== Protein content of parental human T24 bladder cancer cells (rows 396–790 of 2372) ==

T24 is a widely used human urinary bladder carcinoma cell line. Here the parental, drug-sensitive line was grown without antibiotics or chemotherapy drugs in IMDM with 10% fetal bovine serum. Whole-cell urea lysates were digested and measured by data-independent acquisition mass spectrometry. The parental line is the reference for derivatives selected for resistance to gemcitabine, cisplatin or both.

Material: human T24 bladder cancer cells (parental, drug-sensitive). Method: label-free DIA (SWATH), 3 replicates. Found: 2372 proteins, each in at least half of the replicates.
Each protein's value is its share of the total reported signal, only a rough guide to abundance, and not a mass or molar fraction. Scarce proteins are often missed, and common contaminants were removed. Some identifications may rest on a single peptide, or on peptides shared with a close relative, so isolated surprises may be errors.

396. NQO1 – NAD(P)H dehydrogenase [quinone] 1	0.057%
397. PSMB3 – Proteasome subunit beta type-3	0.056%
398. SRA1 – Steroid receptor RNA activator 1	0.056%
399. PSMB5 – Proteasome subunit beta type-5	0.056%
400. POLR2L – DNA-directed RNA polymerases I, II, and III subunit RPABC5	0.056%
401. CHMP5 – Charged multivesicular body protein 5	0.056%
402. TAF10 – Transcription initiation factor TFIID subunit 10	0.056%
403. CORO1C – Coronin-1C	0.056%
404. RPS14 – Small ribosomal subunit protein uS11	0.056%
405. HSPD1 – 60 kDa heat shock protein, mitochondrial	0.055%
406. DAZAP1 – DAZ-associated protein 1	0.055%
407. LUZP1 – Leucine zipper protein 1	0.055%
408. SEH1L – Nucleoporin SEH1	0.055%
409. EPX – Eosinophil peroxidase	0.055%, found in 2 of 3
410. RPL23A – Large ribosomal subunit protein uL23	0.055%
411. SNRPC – U1 small nuclear ribonucleoprotein C	0.055%, found in 2 of 3
412. PGLS – 6-phosphogluconolactonase	0.055%
413. SURF1 – Surfeit locus protein 1	0.054%
414. PNP – Purine nucleoside phosphorylase	0.054%
415. RAD23B – UV excision repair protein RAD23 homolog B	0.054%
416. CDC26 – Anaphase-promoting complex subunit CDC26	0.054%
417. MCM7 – DNA replication licensing factor MCM7	0.054%
418. PRPF40A – Pre-mRNA-processing factor 40 homolog A	0.054%
419. GORASP2 – Golgi reassembly-stacking protein 2	0.054%
420. WNK1 – Serine/threonine-protein kinase WNK1	0.054%, found in 2 of 3
421. TALDO1 – Transaldolase	0.054%
422. TIMM8A – Mitochondrial import inner membrane translocase subunit Tim8 A	0.053%, found in 2 of 3
423. CCT5 – T-complex protein 1 subunit epsilon	0.053%
424. SSU72 – RNA polymerase II subunit A C-terminal domain phosphatase SSU72	0.053%
425. MRFAP1 – MORF4 family-associated protein 1	0.053%
426. AAMP – Angio-associated migratory cell protein	0.053%
427. TKT – Transketolase	0.053%
428. MPHOSPH10 – U3 small nucleolar ribonucleoprotein protein MPP10	0.053%
429. RPL9 – Large ribosomal subunit protein uL6	0.053%
430. HMGCS1 – Hydroxymethylglutaryl-CoA synthase, cytoplasmic	0.053%
431. PDLIM2 – PDZ and LIM domain protein 2	0.053%
432. SMC2 – Structural maintenance of chromosomes protein 2	0.053%
433. BUB3 – Mitotic checkpoint protein BUB3	0.053%
434. NCAPD2 – Condensin complex subunit 1	0.053%
435. PNN – Pinin	0.053%
436. SRP9 – Signal recognition particle 9 kDa protein	0.052%
437. SUPT16H – FACT complex subunit SPT16	0.052%
438. CIRBP – Cold-inducible RNA-binding protein	0.052%
439. CBR1 – Carbonyl reductase [NADPH] 1	0.052%
440. MTREX – Exosome RNA helicase MTR4	0.052%
441. COLGALT1 – Procollagen galactosyltransferase 1	0.052%
442. SKP1 – S-phase kinase-associated protein 1	0.052%
443. PKM – Pyruvate kinase PKM	0.052%
444. FAM98A – Protein FAM98A	0.052%
445. MAT2A – S-adenosylmethionine synthase isoform type-2	0.052%
446. SERPINB5 – Serpin B5	0.052%
447. MTAP – S-methyl-5'-thioadenosine phosphorylase	0.051%
448. NARS1 – Asparagine--tRNA ligase, cytoplasmic	0.051%
449. ACTR1A – Alpha-centractin	0.051%
450. UBE2C – Ubiquitin-conjugating enzyme E2 C	0.051%
451. TARDBP – TAR DNA-binding protein 43	0.051%
452. PABPN1 – Polyadenylate-binding protein 2	0.051%
453. STAU1 – Double-stranded RNA-binding protein Staufen homolog 1	0.051%
454. THRAP3 – Thyroid hormone receptor-associated protein 3	0.051%
455. SDF4 – 45 kDa calcium-binding protein	0.05%, found in 2 of 3
456. ANXA3 – Annexin A3	0.05%
457. GTF2F1 – General transcription factor IIF subunit 1	0.05%
458. GLO1 – Lactoylglutathione lyase	0.05%
459. TXNDC5 – Thioredoxin domain-containing protein 5	0.05%
460. FASN – Fatty acid synthase	0.05%
461. GCLM – Glutamate--cysteine ligase regulatory subunit	0.05%
462. RCN1 – Reticulocalbin-1	0.05%
463. TFPI2 – Tissue factor pathway inhibitor 2	0.05%
464. PSAT1 – Phosphoserine aminotransferase	0.05%
465. NXN – Nucleoredoxin	0.049%, found in 2 of 3
466. EEF1E1 – Eukaryotic translation elongation factor 1 epsilon-1	0.049%, found in 2 of 3
467. SNAP29 – Synaptosomal-associated protein 29	0.049%
468. UPF1 – Regulator of nonsense transcripts 1	0.049%
469. PPP1CC – Serine/threonine-protein phosphatase PP1-gamma catalytic subunit	0.049%
470. LMNB1 – Lamin-B1	0.049%
471. DTYMK – Thymidylate kinase	0.049%
472. CD163 – Scavenger receptor cysteine-rich type 1 protein M130	0.048%, found in 2 of 3
473. TXLNA – Alpha-taxilin	0.048%
474. IK – Protein Red	0.048%
475. UBAP2L – Ubiquitin-associated protein 2-like	0.048%
476. RARS1 – Arginine--tRNA ligase, cytoplasmic	0.048%
477. TACC1 – Transforming acidic coiled-coil-containing protein 1	0.048%
478. ZNF326 – DBIRD complex subunit ZNF326	0.048%
479. PXN – Paxillin	0.048%
480. HSPA5 – Endoplasmic reticulum chaperone BiP	0.048%
481. RPL7 – Large ribosomal subunit protein uL30	0.047%
482. CTSD – Cathepsin D	0.047%
483. CHMP4B – Charged multivesicular body protein 4b	0.047%
484. ARPC5L – Actin-related protein 2/3 complex subunit 5-like protein	0.047%
485. GLRX3 – Glutaredoxin-3	0.047%
486. EMC2 – ER membrane protein complex subunit 2	0.047%
487. PA2G4 – Proliferation-associated protein 2G4	0.047%
488. HSP90AB1 – Heat shock protein HSP 90-beta	0.047%
489. SWAP70 – Switch-associated protein 70	0.047%
490. LMNB2 – Lamin-B2	0.047%
491. SND1 – Staphylococcal nuclease domain-containing protein 1	0.047%
492. HGS – Hepatocyte growth factor-regulated tyrosine kinase substrate	0.047%
493. ATIC – Bifunctional purine biosynthesis protein ATIC	0.046%
494. PCBP2 – Poly(rC)-binding protein 2	0.046%
495. S100A16 – Protein S100-A16	0.046%
496. CCT4 – T-complex protein 1 subunit delta	0.046%
497. SQSTM1 – Sequestosome-1	0.046%
498. EIF2S1 – Eukaryotic translation initiation factor 2 subunit 1	0.046%
499. DDX27 – Probable ATP-dependent RNA helicase DDX27	0.046%
500. AP1B1 – AP-1 complex subunit beta-1	0.046%
501. GEMIN5 – Gem-associated protein 5	0.046%, found in 2 of 3
502. NUFIP2 – FMR1-interacting protein NUFIP2	0.046%
503. PHF5A – PHD finger-like domain-containing protein 5A	0.045%
504. PALM2AKAP2 – PALM2-AKAP2 fusion protein	0.045%
505. SLMAP – Sarcolemmal membrane-associated protein	0.045%
506. ARPC2 – Actin-related protein 2/3 complex subunit 2	0.045%
507. TPD52 – Tumor protein D52	0.045%
508. TRMT61A – tRNA (adenine(58)-N(1))-methyltransferase catalytic subunit TRMT61A	0.045%
509. CDC73 – Parafibromin	0.045%
510. RUVBL1 – RuvB-like 1	0.045%
511. NUP160 – Nuclear pore complex protein Nup160	0.045%
512. BCAR1 – Breast cancer anti-estrogen resistance protein 1	0.045%
513. STUB1 – E3 ubiquitin-protein ligase CHIP	0.045%
514. CTPS1 – CTP synthase 1	0.045%
515. GNB1 – Guanine nucleotide-binding protein G(I)/G(S)/G(T) subunit beta-1	0.045%
516. UFM1 – Ubiquitin-fold modifier 1	0.045%, found in 2 of 3
517. NPC2 – NPC intracellular cholesterol transporter 2	0.045%
518. LDHB – L-lactate dehydrogenase B chain	0.045%
519. SLC4A1AP – Kanadaptin	0.045%
520. UBE2L3 – Ubiquitin-conjugating enzyme E2 L3	0.045%
521. FAM98B – Protein FAM98B	0.045%
522. G3BP2 – Ras GTPase-activating protein-binding protein 2	0.045%
523. ZC3H15 – Zinc finger CCCH domain-containing protein 15	0.045%, found in 2 of 3
524. HEATR3 – HEAT repeat-containing protein 3	0.045%
525. RBM12 – RNA-binding protein 12	0.044%
526. CRIP2 – Cysteine-rich protein 2	0.044%
527. GPI – Glucose-6-phosphate isomerase	0.044%
528. EXOSC8 – Exosome complex component RRP43	0.044%
529. LUC7L3 – Luc7-like protein 3	0.044%
530. TMED9 – Transmembrane emp24 domain-containing protein 9	0.044%
531. PACSIN2 – Protein kinase C and casein kinase substrate in neurons protein 2	0.044%
532. DYNC1LI1 – Cytoplasmic dynein 1 light intermediate chain 1	0.044%
533. UBA1 – Ubiquitin-like modifier-activating enzyme 1	0.044%
534. AHSA1 – Activator of 90 kDa heat shock protein ATPase homolog 1	0.044%
535. ACTR10 – Actin-related protein 10	0.044%, found in 2 of 3
536. THOP1 – Thimet oligopeptidase	0.044%
537. USP10 – Ubiquitin carboxyl-terminal hydrolase 10	0.044%
538. YWHAZ – 14-3-3 protein zeta/delta	0.044%
539. PPP1CB – Serine/threonine-protein phosphatase PP1-beta catalytic subunit	0.043%
540. NONO – Non-POU domain-containing octamer-binding protein	0.043%
541. SCOC – Short coiled-coil protein	0.043%
542. SF1 – Splicing factor 1	0.043%
543. AP1S1 – AP-1 complex subunit sigma-1A	0.043%
544. NAP1L4 – Nucleosome assembly protein 1-like 4	0.043%
545. EIF4A1 – Eukaryotic initiation factor 4A-I	0.043%
546. NOLC1 – Nucleolar and coiled-body phosphoprotein 1	0.043%, found in 2 of 3
547. PLOD3 – Multifunctional procollagen lysine hydroxylase and glycosyltransferase LH3	0.043%
548. IQGAP1 – Ras GTPase-activating-like protein IQGAP1	0.043%
549. TMPO – Lamina-associated polypeptide 2, isoform alpha	0.043%
550. NHERF1 – Na(+)/H(+) exchange regulatory cofactor NHE-RF1	0.043%
551. VPS35 – Vacuolar protein sorting-associated protein 35	0.043%
552. COX6B1 – Cytochrome c oxidase subunit 6B1	0.043%
553. SRM – Spermidine synthase	0.043%
554. NEDD8 – Ubiquitin-like protein NEDD8	0.043%
555. DARS1 – Aspartate--tRNA ligase, cytoplasmic	0.043%
556. LIN7C – Protein lin-7 homolog C	0.043%
557. NANS – N-acetylneuraminate-9-phosphate synthase	0.043%
558. CDK5 – Cyclin-dependent kinase 5	0.043%
559. SNRNP70 – U1 small nuclear ribonucleoprotein 70 kDa	0.043%
560. AK2 – Adenylate kinase 2, mitochondrial	0.043%
561. PDIA6 – Protein disulfide-isomerase A6	0.043%
562. TUBA1C – Tubulin alpha-1C chain	0.042%, found in 2 of 3
563. FTSJ3 – pre-rRNA 2'-O-ribose RNA methyltransferase FTSJ3	0.042%
564. PHB2 – Prohibitin-2	0.042%
565. OSGEP – tRNA N6-adenosine threonylcarbamoyltransferase	0.042%, found in 2 of 3
566. CLIC4 – Chloride intracellular channel protein 4	0.042%
567. MARCKSL1 – MARCKS-related protein	0.042%, found in 2 of 3
568. SFN – 14-3-3 protein sigma	0.042%
569. GFPT1 – Glutamine--fructose-6-phosphate aminotransferase [isomerizing] 1	0.042%
570. PSME1 – Proteasome activator complex subunit 1	0.042%
571. HNRNPH3 – Heterogeneous nuclear ribonucleoprotein H3	0.042%
572. PMM2 – Phosphomannomutase 2	0.042%
573. ACTBL2 – Beta-actin-like protein 2	0.042%
574. EWSR1 – RNA-binding protein EWS	0.042%
575. USP7 – Ubiquitin carboxyl-terminal hydrolase 7	0.042%
576. PPM1F – Protein phosphatase 1F	0.041%
577. U2AF2 – Splicing factor U2AF 65 kDa subunit	0.041%
578. RBM25 – RNA-binding protein 25	0.041%
579. YIPF5 – Protein YIPF5	0.041%, found in 2 of 3
580. DUT – Deoxyuridine 5'-triphosphate nucleotidohydrolase, mitochondrial	0.041%
581. RANBP3 – Ran-binding protein 3	0.041%
582. PAFAH1B1 – Platelet-activating factor acetylhydrolase IB subunit beta	0.041%
583. DBN1 – Drebrin	0.041%
584. SF3B2 – Splicing factor 3B subunit 2	0.041%
585. AK1 – Adenylate kinase isoenzyme 1	0.041%
586. USO1 – General vesicular transport factor p115	0.041%
587. SRRM2 – Serine/arginine repetitive matrix protein 2	0.041%
588. TIMM13 – Mitochondrial import inner membrane translocase subunit Tim13	0.041%, found in 2 of 3
589. API5 – Apoptosis inhibitor 5	0.04%
590. ACTN1 – Alpha-actinin-1	0.04%
591. ZC3H14 – Zinc finger CCCH domain-containing protein 14	0.04%, found in 2 of 3
592. AKT1S1 – Proline-rich AKT1 substrate 1	0.04%
593. PSMD14 – 26S proteasome non-ATPase regulatory subunit 14	0.04%
594. TCERG1 – Transcription elongation regulator 1	0.04%
595. RPL35 – Large ribosomal subunit protein uL29	0.04%
596. STIP1 – Stress-induced-phosphoprotein 1	0.04%
597. IPO5 – Importin-5	0.04%
598. SPATS2L – SPATS2-like protein	0.04%
599. RANGAP1 – Ran GTPase-activating protein 1	0.04%
600. CTSA – Lysosomal protective protein	0.04%
601. PSMD4 – 26S proteasome non-ATPase regulatory subunit 4	0.04%
602. FDPS – Farnesyl pyrophosphate synthase	0.04%
603. DDX1 – ATP-dependent RNA helicase DDX1	0.04%
604. DDX56 – Probable ATP-dependent RNA helicase DDX56	0.04%, found in 2 of 3
605. NOL6 – Nucleolar protein 6	0.04%
606. TUBB2A – Tubulin beta-2A chain	0.04%
607. NUCB2 – Nucleobindin-2	0.039%
608. CRK – Adapter molecule crk	0.039%
609. PPME1 – Protein phosphatase methylesterase 1	0.039%
610. GTPBP4 – GTP-binding protein 4	0.039%
611. EIF3H – Eukaryotic translation initiation factor 3 subunit H	0.039%
612. HSPA8 – Heat shock cognate 71 kDa protein	0.039%
613. ZNF428 – Zinc finger protein 428	0.039%
614. HDLBP – Vigilin	0.039%
615. GANAB – Neutral alpha-glucosidase AB	0.039%
616. CAST – Calpastatin	0.039%
617. ILF3 – Interleukin enhancer-binding factor 3	0.039%
618. HINT1 – Adenosine 5'-monophosphoramidase HINT1	0.039%
619. CYCS – Cytochrome c	0.039%
620. NSA2 – Ribosome biogenesis protein NSA2 homolog	0.039%
621. SBDS – Ribosome maturation protein SBDS	0.039%
622. GRWD1 – Glutamate-rich WD repeat-containing protein 1	0.039%
623. CAPRIN1 – Caprin-1	0.038%
624. DYNC1I2 – Cytoplasmic dynein 1 intermediate chain 2	0.038%
625. COX17 – Cytochrome c oxidase copper chaperone	0.038%, found in 2 of 3
626. DYNC1LI2 – Cytoplasmic dynein 1 light intermediate chain 2	0.038%
627. CHMP2B – Charged multivesicular body protein 2b	0.038%, found in 2 of 3
628. TMOD3 – Tropomodulin-3	0.038%
629. HNRNPD – Heterogeneous nuclear ribonucleoprotein D0	0.038%
630. PSMA4 – Proteasome subunit alpha type-4	0.038%
631. MXRA7 – Matrix-remodeling-associated protein 7	0.038%, found in 2 of 3
632. RPS21 – Small ribosomal subunit protein eS21	0.038%
633. SKIC2 – Superkiller complex protein 2	0.038%
634. ACSL4 – Long-chain-fatty-acid--CoA ligase 4	0.038%
635. UBE2M – NEDD8-conjugating enzyme Ubc12	0.038%
636. CALR – Calreticulin	0.038%
637. PFDN6 – Prefoldin subunit 6	0.038%
638. MAP4K5 – Mitogen-activated protein kinase kinase kinase kinase 5	0.038%, found in 2 of 3
639. ATP1A4 – Sodium/potassium-transporting ATPase subunit alpha-4	0.038%, found in 2 of 3
640. MTPN – Myotrophin	0.038%
641. CAP1 – Adenylyl cyclase-associated protein 1	0.037%
642. DCXR – L-xylulose reductase	0.037%
643. RBX1 – E3 ubiquitin-protein ligase RBX1	0.037%, found in 2 of 3
644. VCL – Vinculin	0.037%
645. COPS6 – COP9 signalosome complex subunit 6	0.037%
646. ENO2 – Gamma-enolase	0.037%
647. UTP18 – U3 small nucleolar RNA-associated protein 18 homolog	0.037%
648. RAVER1 – Ribonucleoprotein PTB-binding 1	0.037%
649. NME1 – Nucleoside diphosphate kinase A	0.037%
650. BRK1 – Protein BRICK1	0.037%, found in 2 of 3
651. FSTL1 – Follistatin-related protein 1	0.037%
652. TLN1 – Talin-1	0.037%
653. TTLL12 – Tubulin--tyrosine ligase-like protein 12	0.037%
654. EIF3D – Eukaryotic translation initiation factor 3 subunit D	0.037%
655. IKBIP – Inhibitor of nuclear factor kappa-B kinase-interacting protein	0.037%
656. MATR3 – Matrin-3	0.037%
657. P4HA1 – Prolyl 4-hydroxylase subunit alpha-1	0.036%
658. PCNP – PEST proteolytic signal-containing nuclear protein	0.036%
659. HNRNPA2B1 – Heterogeneous nuclear ribonucleoproteins A2/B1	0.036%
660. PPA1 – Inorganic pyrophosphatase	0.036%
661. PFDN4 – Prefoldin subunit 4	0.036%
662. PLBD2 – Putative phospholipase B-like 2	0.036%
663. MYCBP – c-Myc-binding protein	0.036%
664. SMTN – Smoothelin	0.036%
665. PSMC3 – 26S proteasome regulatory subunit 6A	0.036%
666. ACTN4 – Alpha-actinin-4	0.036%
667. HNRNPC – Heterogeneous nuclear ribonucleoproteins C1/C2	0.036%
668. HEXIM1 – Protein HEXIM1	0.036%
669. LSM8 – U6 snRNA-associated Sm-like protein LSm8	0.036%, found in 2 of 3
670. OLA1 – Obg-like ATPase 1	0.036%
671. PFAS – Phosphoribosylformylglycinamidine synthase	0.036%
672. UHRF1 – E3 ubiquitin-protein ligase UHRF1	0.036%
673. PRPF19 – Pre-mRNA-processing factor 19	0.036%
674. KPNB1 – Importin subunit beta-1	0.036%
675. EMC8 – ER membrane protein complex subunit 8	0.036%
676. NASP – Nuclear autoantigenic sperm protein	0.036%
677. CRTAP – Cartilage-associated protein	0.036%
678. AMPD2 – AMP deaminase 2	0.036%
679. PARVA – Alpha-parvin	0.036%
680. KPNA3 – Importin subunit alpha-4	0.036%, found in 2 of 3
681. DNAJA2 – DnaJ homolog subfamily A member 2	0.036%
682. PSMD1 – 26S proteasome non-ATPase regulatory subunit 1	0.036%
683. SLC2A1 – Solute carrier family 2, facilitated glucose transporter member 1	0.036%
684. EXOSC6 – Exosome complex component MTR3	0.036%
685. PDLIM5 – PDZ and LIM domain protein 5	0.036%
686. PMVK – Phosphomevalonate kinase	0.036%
687. PDXDC1 – Pyridoxal-dependent decarboxylase domain-containing protein 1	0.035%, found in 2 of 3
688. CSDE1 – Cold shock domain-containing protein E1	0.035%
689. NAA10 – N-alpha-acetyltransferase 10	0.035%
690. MMP12 – Macrophage metalloelastase	0.035%
691. ISG15 – Ubiquitin-like protein ISG15	0.035%
692. PAFAH1B3 – Platelet-activating factor acetylhydrolase IB subunit alpha1	0.035%
693. ARCN1 – Coatomer subunit delta	0.035%
694. DNM1L – Dynamin-1-like protein	0.035%
695. PRDX2 – Peroxiredoxin-2	0.035%
696. GLRX – Glutaredoxin-1	0.035%
697. VARS1 – Valine--tRNA ligase	0.035%
698. DBNL – Drebrin-like protein	0.035%
699. CCT3 – T-complex protein 1 subunit gamma	0.035%
700. PRKAR1A – cAMP-dependent protein kinase type I-alpha regulatory subunit	0.035%
701. ACTL6A – Actin-like protein 6A	0.035%
702. TAGLN2 – Transgelin-2	0.035%
703. CCDC50 – Coiled-coil domain-containing protein 50	0.035%, found in 2 of 3
704. SUGT1 – Protein SGT1 homolog	0.035%
705. PLEC – Plectin	0.035%
706. RALY – RNA-binding protein Raly	0.035%
707. RPS5 – Small ribosomal subunit protein uS7	0.035%
708. ZFYVE16 – Zinc finger FYVE domain-containing protein 16	0.034%
709. KIF5B – Kinesin-1 heavy chain	0.034%
710. G6PD – Glucose-6-phosphate 1-dehydrogenase	0.034%
711. S100A10 – Protein S100-A10	0.034%
712. LASP1 – LIM and SH3 domain protein 1	0.034%
713. EIF4A3 – Eukaryotic initiation factor 4A-III	0.034%
714. CCT2 – T-complex protein 1 subunit beta	0.034%
715. CDK2 – Cyclin-dependent kinase 2	0.034%, found in 2 of 3
716. SEC16A – Protein transport protein Sec16A	0.034%
717. RAB6A – Ras-related protein Rab-6A	0.034%
718. APOL1 – Apolipoprotein L1	0.034%
719. TRIM29 – Tripartite motif-containing protein 29	0.034%, found in 2 of 3
720. TIPRL – TIP41-like protein	0.034%
721. PRPF38A – Pre-mRNA-splicing factor 38A	0.034%
722. STRAP – Serine-threonine kinase receptor-associated protein	0.034%
723. BZW1 – eIF5-mimic protein 2	0.034%
724. SNRPA – U1 small nuclear ribonucleoprotein A	0.034%
725. AHNAK – Neuroblast differentiation-associated protein AHNAK	0.034%
726. TUBB3 – Tubulin beta-3 chain	0.034%
727. HNRNPDL – Heterogeneous nuclear ribonucleoprotein D-like	0.034%
728. CCDC43 – Coiled-coil domain-containing protein 43	0.034%
729. MCM4 – DNA replication licensing factor MCM4	0.034%
730. RPL10A – Large ribosomal subunit protein uL1	0.034%
731. LAMTOR4 – Ragulator complex protein LAMTOR4	0.034%, found in 2 of 3
732. DDX47 – Probable ATP-dependent RNA helicase DDX47	0.034%
733. NENF – Neudesin	0.034%
734. EHD4 – EH domain-containing protein 4	0.034%
735. ARPC1B – Actin-related protein 2/3 complex subunit 1B	0.033%
736. RPS28 – Small ribosomal subunit protein eS28	0.033%
737. IKBKG – NF-kappa-B essential modulator	0.033%
738. KARS1 – Lysine--tRNA ligase	0.033%
739. AKR1A1 – Aldo-keto reductase family 1 member A1	0.033%
740. ANXA4 – Annexin A4	0.033%
741. PSMD13 – 26S proteasome non-ATPase regulatory subunit 13	0.033%
742. CIAO2B – Cytosolic iron-sulfur assembly component 2B	0.033%
743. LANCL1 – Glutathione S-transferase LANCL1	0.033%
744. MAP4 – Microtubule-associated protein 4	0.033%
745. RPS29 – Small ribosomal subunit protein uS14	0.033%, found in 2 of 3
746. RABGGTA – Geranylgeranyl transferase type-2 subunit alpha	0.033%
747. PLIN3 – Perilipin-3	0.033%
748. HCFC1 – Host cell factor 1	0.033%
749. PPP1R13L – RelA-associated inhibitor	0.033%
750. FARSB – Phenylalanine--tRNA ligase beta subunit	0.033%
751. PEA15 – Astrocytic phosphoprotein PEA-15	0.033%
752. SRI – Sorcin	0.033%
753. SNRPD1 – Small nuclear ribonucleoprotein Sm D1	0.033%
754. ALDOC – Fructose-bisphosphate aldolase C	0.033%
755. MSH2 – DNA mismatch repair protein Msh2	0.033%
756. OTUD6B – Deubiquitinase OTUD6B	0.033%
757. CIAPIN1 – Anamorsin	0.033%
758. KLC1 – Kinesin light chain 1	0.033%
759. ADRM1 – Proteasomal ubiquitin receptor ADRM1	0.033%
760. QKI – KH domain-containing RNA-binding protein QKI	0.032%
761. DHX9 – ATP-dependent RNA helicase A	0.032%
762. HSPA4 – Heat shock 70 kDa protein 4	0.032%
763. UBE2T – Ubiquitin-conjugating enzyme E2 T	0.032%
764. SPTA1 – Spectrin alpha chain, erythrocytic 1	0.032%
765. CBR3 – Carbonyl reductase [NADPH] 3	0.032%
766. UBE2K – Ubiquitin-conjugating enzyme E2 K	0.032%
767. RPS19BP1 – Active regulator of SIRT1	0.032%
768. NUDT21 – Cleavage and polyadenylation specificity factor subunit 5	0.032%
769. CCAR2 – Cell cycle and apoptosis regulator protein 2	0.032%
770. MPP7 – MAGUK p55 subfamily member 7	0.032%, found in 2 of 3
771. VAV2 – Guanine nucleotide exchange factor VAV2	0.032%
772. PES1 – Pescadillo homolog	0.032%
773. DDX18 – ATP-dependent RNA helicase DDX18	0.032%
774. UBE2A – Ubiquitin-conjugating enzyme E2 A	0.032%
775. RPL13 – Large ribosomal subunit protein eL13	0.032%
776. SEC24A – Protein transport protein Sec24A	0.032%
777. EIF3L – Eukaryotic translation initiation factor 3 subunit L	0.032%
778. RRP9 – U3 small nucleolar RNA-interacting protein 2	0.032%
779. HK2 – Hexokinase-2	0.032%
780. RAC1 – Ras-related C3 botulinum toxin substrate 1	0.032%, found in 2 of 3
781. ANXA11 – Annexin A11	0.032%
782. NUP98 – Nuclear pore complex protein Nup98-Nup96	0.032%
783. EIF3G – Eukaryotic translation initiation factor 3 subunit G	0.031%
784. ZPR1 – Zinc finger protein ZPR1	0.031%
785. RAB1A – Ras-related protein Rab-1A	0.031%, found in 2 of 3
786. IDE – Insulin-degrading enzyme	0.031%
787. AIMP2 – Aminoacyl tRNA synthase complex-interacting multifunctional protein 2	0.031%
788. RAB7A – Ras-related protein Rab-7a	0.031%
789. NUDCD2 – NudC domain-containing protein 2	0.031%, found in 2 of 3
790. SET – Protein SET	0.031%